**COB – Protein COBRA, Arabidopsis thaliana**

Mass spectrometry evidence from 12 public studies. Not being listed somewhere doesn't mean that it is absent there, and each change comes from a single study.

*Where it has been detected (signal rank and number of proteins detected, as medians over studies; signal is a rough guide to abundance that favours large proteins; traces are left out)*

• leaf epidermis — no. 1500 of 3700 (1 study)
• leaf epidermis (Arabidopsis thaliana with Fusarium graminearum) — no. 1800 of 3600 (1 study)
• leaf — no. 2200 of 3800 (2 studies, 2000 to 2300)
• seedling — no. 2400 of 4400 (4 studies, 2000 to 4000)
• root — no. 4100 of 6600 (3 studies, 2700 to 4100)

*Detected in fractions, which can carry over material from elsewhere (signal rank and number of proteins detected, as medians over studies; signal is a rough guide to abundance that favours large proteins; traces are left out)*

• root, plasma membrane — no. 980 of 4800 (1 study)

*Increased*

• seeds of Arabidopsis thaliana accession Col-0; imbibed (48 h) vs freshly harvested seeds, polysomal fraction: 4.9x (n=3)

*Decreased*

• seeds of Arabidopsis thaliana accession Cvi-0; imbibed (48 h) vs after-ripened seeds, monosomal fraction: 2.6x (n=3)
• seeds of Arabidopsis thaliana accession Cvi-0 vs seeds of Arabidopsis thaliana accession Col-0; Cvi-0 vs Col-0, imbibed seeds, monosomal fraction: 5.7x (n=3)